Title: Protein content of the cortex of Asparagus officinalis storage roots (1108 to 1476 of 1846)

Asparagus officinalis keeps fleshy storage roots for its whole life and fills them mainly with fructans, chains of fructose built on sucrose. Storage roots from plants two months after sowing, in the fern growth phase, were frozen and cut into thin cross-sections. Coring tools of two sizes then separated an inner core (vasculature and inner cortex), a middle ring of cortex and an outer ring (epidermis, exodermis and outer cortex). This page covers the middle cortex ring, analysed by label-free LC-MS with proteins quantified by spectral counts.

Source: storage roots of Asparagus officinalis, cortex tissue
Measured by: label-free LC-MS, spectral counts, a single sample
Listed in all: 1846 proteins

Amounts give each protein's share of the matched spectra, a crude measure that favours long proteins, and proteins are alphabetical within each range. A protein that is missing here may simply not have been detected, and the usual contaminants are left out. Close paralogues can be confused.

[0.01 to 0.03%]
far upstream element-binding protein 1-like isoform X1 (1150668854)
protein SUPPRESSOR OF K(+) TRANSPORT GROWTH DEFECT 1 (1150668901)
obtusifoliol 14-alpha demethylase (1150669044)
14 kDa zinc-binding protein-like (1150669127)
putative 4-hydroxy-4-methyl-2-oxoglutarate aldolase 2 (1150669268)
putative germin-like protein 2-1 (1150669453)
E3 ubiquitin-protein ligase UPL3, partial (1150669822)
auxin transport protein BIG (1150670357)
furostanol glycoside 26-O-beta-glucosidase-like (1150670467)
serine/threonine-protein phosphatase 4 regulatory subunit 2 isoform X1 (1150670602)
protein-lysine N-methyltransferase mettl10 (1150672082)
SEC1 family transport protein SLY1 (1150673435)
zingipain-2-like (1150674524)
cytochrome P450 71A1-like (1150674855)
eukaryotic translation initiation factor 5-like (1150674901)
threonine synthase, chloroplastic-like (1150674903)
prefoldin subunit 1 (1150675761)
threonine--tRNA ligase, mitochondrial 1 (1150675883)
triphosphate tunel metalloenzyme 3 (1150675905)
proton pump-interactor 1 (1150676221)
ketol-acid reductoisomerase, chloroplastic (1150676465)
heat shock factor-binding protein 1-like (1150676993)
monosaccharide-sensing protein 2-like isoform X1 (1150677965)
non-specific lipid-transfer protein 2-like (1150678304)
uncharacterized protein LOC109822083 (1150678332)
mitochondrial dicarboxylate/tricarboxylate transporter DTC (1150678835)
40S ribosomal protein S24-1 (1150679487)
asparagine synthetase [glutamine-hydrolyzing] 2 (1150679877)
ubiquitin-conjugating enzyme E2 2 (1150679905)
embryo-specific protein ATS3B-like (1150680192)
signal peptidase complex subunit 3A-like (1150681257)
cytosolic enolase 3 (1150682512)
uncharacterized protein LOC109829835 (1150682612)
mitochondrial import inner membrane translocase subunit Tim9 (1150682675)
60S ribosomal protein L17 (1150683403)
flavonoid 3',5'-methyltransferase-like (1150683411)
2-oxoglutarate dehydrogenase, mitochondrial-like (1150683558)
60S ribosomal protein L38-like (1150683706)
cleft lip and palate transmembrane protein 1 homolog isoform X1 (1150683765)
cullin-associated NEDD8-dissociated protein 1 isoform X3 (1150683779)
probable 26S proteasome non-ATPase regulatory subunit 3 (1150683819)
transmembrane 9 superfamily member 1-like (1150683968)
3-isopropylmalate dehydratase large subunit, chloroplastic (1150684548)
translocon-associated protein subunit beta-like (1150684829)
peroxidase-like (1150685172)
patellin-1-like (1150685314)
exportin-2 (1150686221)
probable glycosyltransferase STELLO2 isoform X1 (1150686368)
protein FREE1 (1150686439)
multiple organellar RNA editing factor 8, chloroplastic/mitochondrial-like (1150686495)
malignant T-cell-amplified sequence 1 homolog (1150687432)
uncharacterized protein LOC109831840 isoform X1 (1150687434)
glutamate--tRNA ligase, cytoplasmic-like (1150687637)
S-adenosylmethionine synthase 2 isoform X1 (1150687680)
uncharacterized protein LOC109832048 isoform X1 (1150687873)
probable methyltransferase PMT2 (1150688816)
apoptotic chromatin condensation inducer in the nucleus (1150689072)
probable beta-D-xylosidase 7 (1150689162)
proteasome subunit beta type-2-A-like (1150690156)
probable ribose-5-phosphate isomerase 3, chloroplastic (1150690202)
glycylpeptide N-tetradecanoyltransferase 1 (1150691311)
uncharacterized protein LOC109833759 (1150692400)
glucan endo-1,3-beta-glucosidase 3-like (1150692426)
DNA ligase 1-like (1150692721)
NAP1-related protein 2-like isoform X1 (1150692730)
alcohol dehydrogenase-like 7 (1150693013)
phospho-2-dehydro-3-deoxyheptonate aldolase 1, chloroplastic (1150693034)
ras-related protein Rab11D-like (1150693049)
protein CutA 1, chloroplastic (1150693091)
AP-4 complex subunit mu (1150693107)
lamin-like protein (1150693338)
glycine-rich RNA-binding protein 2, mitochondrial-like (1150694102)
valine--tRNA ligase, mitochondrial 1-like (1150694227)
stress-associated endoplasmic reticulum protein 2-like (1150694335)
glutathione reductase, chloroplastic (1150694480)
dicarboxylate transporter 2, chloroplastic-like (1150694599)
glucan endo-1,3-beta-glucosidase 7-like (1150694767)
UDP-glycosyltransferase 71A15-like (1150694989)
40S ribosomal protein S28-like (1150695039)
calcium-transporting ATPase 1, plasma membrane-type-like (1150695579)
secretory carrier-associated membrane protein 1-like (1150695685)
probable clathrin assembly protein At4g32285, partial (1150696287)
8-hydroxygeraniol dehydrogenase-like (1150697747)
coatomer subunit zeta-2-like (1150698345)
putative quinone-oxidoreductase homolog, chloroplastic (1150698529)
uncharacterized protein LOC109836833 (1150699202)
26S proteasome non-ATPase regulatory subunit 13 homolog B (1150699635)
probable aquaporin PIP2-8 isoform X1 (1150699785)
mitochondrial import receptor subunit TOM20-like (1150700499)
ubiquitin-like modifier-activating enzyme 5 (1150700507)
glucose-6-phosphate 1-dehydrogenase, chloroplastic-like isoform X1 (1150700561)
glutamate-1-semialdehyde 2,1-aminomutase, chloroplastic-like (1150700603)
isocitrate dehydrogenase (1150700643)
uncharacterized protein LOC109837428 (1150700876)
acetylornithine deacetylase (1150700944)
pyruvate kinase isozyme G, chloroplastic (1150700991)
uncharacterized protein LOC109837523 (1150701179)
ribonuclease 2 (1150701289)
uncharacterized protein LOC109837775 (1150701905)
arginase 1, mitochondrial (1150701928)
CAAX prenyl protease 1 homolog (1150702105)
beta-galactosidase 3 (1150702484)
dolichyl-diphosphooligosaccharide--protein glycosyltransferase subunit 2-like (1150702488)
tubulin-folding cofactor B (1150702681)
hydroxymethylglutaryl-CoA synthase-like (1150702878)
histidine--tRNA ligase, cytoplasmic-like (1150703582)
4-coumarate--CoA ligase-like 1, partial (1150703658)
shikimate O-hydroxycinnamoyltransferase-like (1150703872)
heterogeneous nuclear ribonucleoprotein A1, A2/B1 homolog (1150704275)
AP-4 complex subunit epsilon (1150704349)
protein HOTHEAD-like (1150705068)
uncharacterized protein LOC109839585 (1150705829)
uncharacterized protein LOC109839627 (1150705938)
protein KINESIN LIGHT CHAIN-RELATED 1-like (1150706742)
mannosylglycoprotein endo-beta-mannosidase isoform X1 (1150706836)
L-arabinokinase isoform X1 (1150707017)
ATP-dependent 6-phosphofructokinase 2-like (1150707210)
heat shock factor-binding protein 1-like (1150707480)
serine/threonine-protein phosphatase PP2A catalytic subunit-like isoform X1 (1150707612)
glucan endo-1,3-beta-glucosidase 13-like isoform X1 (1150708457)
3-hydroxyisobutyryl-CoA hydrolase-like protein 5 (1150709007)
NADH dehydrogenase [ubiquinone] iron-sulfur protein 7, mitochondrial (1150709069)
uncharacterized protein At1g03900 (1150709137)
cinnamoyl-CoA reductase 2-like (1150709547)
uncharacterized protein At1g32220, chloroplastic-like isoform X3 (1150709605)
probable glutamyl endopeptidase, chloroplastic (1150709810)
chorismate mutase 2-like (1150710220)
probable xyloglucan endotransglucosylase/hydrolase protein 23 (1150710526)
calcium-transporting ATPase 1, endoplasmic reticulum-type-like (1150710828)
subtilisin-like protease SBT1.7 (1150711141)
nudix hydrolase 3 (1150712184)
UBP1-associated protein 2A-like (1150712280)
uncharacterized protein LOC109842407 (1150712324)
ATP-citrate synthase beta chain protein 1 (1150712820)
probable acyl-CoA dehydrogenase IBR3 (1150712977)
aldo-keto reductase family 4 member C9-like (1150713049)
acetylornithine aminotransferase, mitochondrial-like (1150713207)
cytochrome P450 84A1-like (1150714305)
long chain acyl-CoA synthetase 8 (1150714738)
outer envelope pore protein 16-3, chloroplastic/mitochondrial-like (1150714860)
pyrophosphate--fructose 6-phosphate 1-phosphotransferase subunit alpha (1150715166)
uncharacterized protein At2g39795, mitochondrial-like (1150715168)
phospholipase D alpha 1-like (1150715893)
serine carboxypeptidase II-2-like (1150715977)
reticulon-like protein B4 (1150716035)
calcyclin-binding protein-like (1150716094)
soluble inorganic pyrophosphatase-like (1150716119)
prostaglandin reductase-3 (1150716190)
acetyl-CoA acetyltransferase, cytosolic 1-like (1150716276)
ABC transporter C family member 2-like (1150716699)
external alternative NAD(P)H-ubiquinone oxidoreductase B3, mitochondrial-like (1150716767)
3-ketoacyl-CoA synthase 6-like (1150717658)
myrcene synthase, chloroplastic-like (1150717769)
uncharacterized protein LOC109844889 (1150718133)
aminomethyltransferase, mitochondrial (1150718141)
peroxisomal (S)-2-hydroxy-acid oxidase-like (1150718421)
peroxidase 1-like (1150718737)
ATP synthase subunit d, mitochondrial-like (1150718934)
uncharacterized protein At2g34160-like (1150719165)
probable cellulose synthase A catalytic subunit 1 (1150719284)
187-kDa microtubule-associated protein AIR9 (1150721026)
acetyl-coenzyme A carboxylase carboxyl transferase subunit alpha, chloroplastic-like (1150722098)
transketolase, chloroplastic-like (1150722656)
4-hydroxy-3-methylbut-2-en-1-yl diphosphate synthase (ferredoxin), chloroplastic (1150722862)
phospholipase D delta-like (1150723105)
flowering locus K homology domain-like (1150723218)
phospho-2-dehydro-3-deoxyheptonate aldolase 1, chloroplastic-like (1150723352)
probable NADH dehydrogenase [ubiquinone] 1 alpha subcomplex subunit 12 (1150724055)
NADH dehydrogenase [ubiquinone] iron-sulfur protein 8-A, mitochondrial (1150724122)
ferredoxin--NADP reductase, root isozyme, chloroplastic-like (1150724328)
clathrin interactor EPSIN 2 (1150724373)
LOC109848100 gene product (1150724381)
calmodulin-7 (1150724701)
anthranilate synthase beta subunit 1, chloroplastic-like (1150724703)
peroxisomal (S)-2-hydroxy-acid oxidase GLO4-like (1150724748)
ubiquitin domain-containing protein DSK2b-like (1150724854)
ATP-dependent Clp protease proteolytic subunit-related protein 3, chloroplastic-like (1150725287)
syntaxin-132-like (1150725599)
nitrogen regulatory protein P-II homolog (1150725676)
protein translation factor SUI1 homolog (1150725977)
cytochrome c oxidase subunit 6b-1-like (1150726144)
probable ureidoglycolate hydrolase (1150726330)
eukaryotic translation initiation factor 2 subunit beta-like (1150726395)
dolichyl-diphosphooligosaccharide--protein glycosyltransferase subunit 1B (1150726571)
GDP-mannose 4,6 dehydratase 1-like (1150726840)
NPL4-like protein 2 (1150726854)
translocase of chloroplast 159, chloroplastic-like (1150726997)
protein EARLY RESPONSIVE TO DEHYDRATION 15 (1150727070)
protein disulfide-isomerase-like (1150727116)
uncharacterized protein LOC109849161 (1150727484)
alcohol dehydrogenase-like 6 (1150727493)
serpin-ZX-like (1150728232)
2,3-bisphosphoglycerate-independent phosphoglycerate mutase-like isoform X1 (1150729046)
uncharacterized protein LOC109849939 (1150729251)
Bowman-Birk type proteinase inhibitor D-II-like (1150729583)
histidinol dehydrogenase, chloroplastic isoform X1 (1150729799)
HIPL1 protein-like (1150729857)
protein TIC110, chloroplastic isoform X1 (1150730748)
uncharacterized protein LOC109850596 (1150730866)
ER membrane protein complex subunit 1 (1150731086)
uncharacterized protein LOC109851190 isoform X1 (1150732109)
carotenoid 9,10(9',10')-cleavage dioxygenase (1150732396)
aminoacyl tRNA synthase complex-interacting multifunctional protein 1 (1150732585)
mitogen-activated protein kinase 6 (1150732806)
translationally-controlled tumor protein homolog isoform X1 (1150733132)
molybdate-anion transporter-like (1150733213)
laccase-3-like (1150733907)
transmembrane protein 120 homolog, partial (1150733913)
4-hydroxy-3-methylbut-2-enyl diphosphate reductase, chloroplastic (1150734060)
LIMR family protein Os06g0128200 (1150734524)
probable nucleoredoxin 1 (1150734641)
12-oxophytodienoate reductase 7 (1150734677)
20 kDa chaperonin, chloroplastic (1150735636)
phosphatase IMPL1, chloroplastic (1150735754)
non-specific lipid-transfer protein 8-like (1150735963)
gamma-soluble NSF attachment protein (1150736434)
uncharacterized protein LOC109820522 (1150736623)
erlin-2-B isoform X1 (1150736827)
probable 2-oxoglutarate-dependent dioxygenase AOP1.2 (1150737372)
glucan endo-1,3-beta-glucosidase 7-like, partial (1150737442)
protein FATTY ACID EXPORT 3, chloroplastic (1150739011)
trithorax group protein osa-like (1150739148)
probable terpene synthase 9 (1150739266)
dihydrolipoyllysine-residue acetyltransferase component 1 of pyruvate dehydrogenase complex, mitochondrial (1150739712)
probable 3-hydroxyisobutyrate dehydrogenase, mitochondrial (1150739741)
cytochrome b-c1 complex subunit 6-like (1150740668)
cysteine proteinase inhibitor 1-like (1150740690)
glutathione S-transferase U17-like (1150740734)
ABC transporter G family member 39 (1150740767)
uncharacterized protein LOC109822716 (1150740867)
AP-1 complex subunit gamma-2-like (1150741054)
dihydroorotate dehydrogenase (quinone), mitochondrial isoform X1 (1150741079)
callose synthase 10-like (1150741252)
RNA-binding protein 12-like (1150742460)
stearoyl-[acyl-carrier-protein] 9-desaturase 5, chloroplastic-like (1150743210)
filament-like plant protein 1 (1150743238)
isocitrate dehydrogenase (1150743740)
splicing factor 3B subunit 3-like (1150744636)
succinate dehydrogenase [ubiquinone] iron-sulfur subunit 1, mitochondrial-like (1150744784)
uncharacterized protein At2g27730, mitochondrial (1150744833)
V-type proton ATPase 16 kDa proteolipid subunit (1150745968)
tobamovirus multiplication protein 2A (1150746180)
ras-related protein RABC1 isoform X1 (1150746456)
eukaryotic translation initiation factor (1150746460)
dolichyl-diphosphooligosaccharide--protein glycosyltransferase subunit 2-like (1150746481)
programmed cell death protein 4-like (1150746684)
probable ADP-ribosylation factor GTPase-activating protein AGD8 (1150747069)
mitochondrial import receptor subunit TOM20-like (1150747073)
UPF0664 stress-induced protein C29B12.11c (1150747261)
NADH dehydrogenase [ubiquinone] 1 beta subcomplex subunit 10-B-like (1150747350)
superoxide dismutase (1150747858)
60S ribosomal protein L10a-like (1150748198)
(+)-neomenthol dehydrogenase-like isoform X3 (1150748297)
ferredoxin, root R-B2-like (1150748717)
UDP-glycosyltransferase 92A1-like, partial (1150750624)
probable fatty acyl-CoA reductase 4 (1150750692)
probable methyltransferase PMT26 (1150750718)

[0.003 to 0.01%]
glyoxylate/succinic semialdehyde reductase 1 (1150669005)
mitochondrial import receptor subunit TOM40-1-like (1150669962)
cytochrome c (1150670741)
polygalacturonase inhibitor-like (1150670770)
delta-aminolevulinic acid dehydratase, chloroplastic-like (1150673283)
17.3 kDa class I heat shock protein-like (1150675566)
dynamin-2A-like (1150676027)
UDP-glucose:2-hydroxyflavanone C-glucosyltransferase-like (1150676881)
ribose-phosphate pyrophosphokinase 4 (1150677390)
protein ILITYHIA (1150677430)
protein canopy-1 (1150677956)
NADH dehydrogenase [ubiquinone] 1 beta subcomplex subunit 2-like (1150678071)
heterogeneous nuclear ribonucleoprotein R (1150678346)
acyl-protein thioesterase 1 homolog 1-like isoform X1 (1150680096)
uncharacterized protein LOC109829243 isoform X1 (1150681623)
very-long-chain enoyl-CoA reductase-like (1150682739)
ACT domain-containing protein ACR12 (1150684202)
60S ribosomal protein L30-like (1150685023)
protein SAD1/UNC-84 domain protein 2-like (1150686616)
mitochondrial Rho GTPase 1-like (1150686812)
cytochrome P450 72A15-like (1150689368)
uncharacterized protein LOC109833001 (1150690186)
haloacid dehalogenase-like hydrolase domain-containing protein At3g48420 (1150690453)
U1 small nuclear ribonucleoprotein 70 kDa (1150690483)
scopoletin glucosyltransferase-like (1150690491)
probable galactinol--sucrose galactosyltransferase 2 (1150691277)
nuclear-pore anchor (1150696389)
heparanase-like protein 3 (1150696736)
rhomboid-like protein 19, partial (1150697439)
uncharacterized protein At1g03900 (1150697897)
nifU-like protein 4, mitochondrial (1150699002)
SNARE-interacting protein KEULE (1150699873)
alpha,alpha-trehalose-phosphate synthase (1150699954)
DNA repair RAD52-like protein 2, chloroplastic (1150700822)
salicylic acid-binding protein 2-like (1150701297)
calreticulin-3-like (1150701346)
chitin elicitor-binding protein-like, partial (1150703768)
polygalacturonase-like (1150704156)
uncharacterized protein LOC109839552 (1150705742)
uncharacterized protein LOC109839921 (1150706494)
7-dehydrocholesterol reductase (1150707773)
uncharacterized protein LOC109840411 isoform X1 (1150707897)
apoptosis-inducing factor homolog B-like (1150707989)
expansin-A2-like (1150708317)
aldehyde dehydrogenase 22A1 (1150708750)
persulfide dioxygenase ETHE1 homolog, mitochondrial-like isoform X1 (1150709001)
AP-1 complex subunit mu-2 (1150709196)
trifunctional UDP-glucose 4,6-dehydratase/UDP-4-keto-6-deoxy-D-glucose 3,5-epimerase/UDP-4-keto-L-rhamnose-reductase RHM1-like (1150709457)
AT-hook motif nuclear-localized protein 10-like (1150709520)
pathogenesis-related protein 1-like (1150709591)
glutaredoxin-C8 isoform X1 (1150710530)
uncharacterized protein LOC109841916 (1150711528)
guanine nucleotide-binding protein subunit beta-like protein (1150713175)
uncharacterized protein LOC109842997 (1150713605)
protein WVD2-like 4 isoform X1 (1150715588)
serine carboxypeptidase II-2 (1150715952)
putrescine hydroxycinnamoyltransferase 1-like, partial (1150715984)
uncharacterized protein LOC109844061 isoform X1 (1150716064)
protein EXPORTIN 1A (1150716240)
plastidic glucose transporter 4 (1150716597)
KH domain-containing protein At4g18375 (1150716636)
chaperone protein ClpC1, chloroplastic-like (1150717879)
UDP-N-acetylglucosamine diphosphorylase 1-like isoform X1 (1150718111)
uncharacterized protein LOC109844935 (1150718233)
L-Ala-D/L-amino acid epimerase isoform X1 (1150718266)
berberine bridge enzyme-like 22 (1150718328)
uncharacterized protein LOC109845093 isoform X1 (1150718582)
heavy metal-associated isoprenylated plant protein 28-like (1150721430)
beta-hexosaminidase 1 (1150723284)
phenylalanine ammonia-lyase-like isoform X1 (1150724076)
dolichyl-diphosphooligosaccharide--protein glycosyltransferase 48 kDa subunit-like (1150724357)
polyadenylate-binding protein RBP45-like (1150724709)
transmembrane 9 superfamily member 2-like (1150725297)
guanine nucleotide exchange factor SPIKE 1 isoform X1 (1150725465)
PITH domain-containing protein At3g04780 (1150725846)
uncharacterized protein LOC109848808 isoform X1 (1150726474)
exocyst complex component SEC8 isoform X1 (1150726733)
protein CYPRO4-like (1150727209)
uncharacterized protein LOC109849702 (1150728713)
non-symbiotic hemoglobin 1-like (1150728787)
long chain acyl-CoA synthetase 1-like (1150728941)
putative vesicle-associated membrane protein 726 (1150729296)
syntaxin-121-like (1150731791)
truncated FRIGIDA-like protein 1 (1150732186)
DEAD-box ATP-dependent RNA helicase 37-like (1150732345)
TBC1 domain family member 8B-like isoform X1 (1150732460)
probable proteasome inhibitor isoform X1 (1150732883)
serine/arginine-rich-splicing factor SR34-like isoform X1 (1150733180)
IAA-alanine resistance protein 1 isoform X1 (1150733296)
peptidyl-prolyl cis-trans isomerase FKBP12 (1150733380)
dnaJ protein ERDJ3B-like (1150734248)
RNA-binding protein 1-like (1150734960)
60S ribosomal protein L10 (1150735307)
very-long-chain enoyl-CoA reductase (1150736076)
uncharacterized protein LOC109820344 (1150736192)
uncharacterized protein LOC109821145, partial (1150737804)
uncharacterized protein LOC109821603 (1150738564)
60S ribosomal protein L17-like (1150738763)
uncharacterized protein LOC109822049 (1150739329)
MICOS complex subunit MIC60 isoform X1 (1150741315)
outer envelope pore protein 16, chloroplastic (1150741561)
ubiquitin carboxyl-terminal hydrolase FAM188A (1150742780)
thymidylate kinase (1150742946)
long chain acyl-CoA synthetase 9, chloroplastic (1150743076)
nuclear transport factor 2-like (1150744717)
annexin D3-like (1150744835)
putative RNA-binding protein Luc7-like 1 isoform X1 (1150746006)
protein decapping 5-like (1150746836)
sporulation-specific protein 15-like (1150747744)
plant UBX domain-containing protein 10-like (1150748026)
ALG-2 interacting protein X (1150749708)
cytosolic sulfotransferase 17-like isoform X2 (1150750702)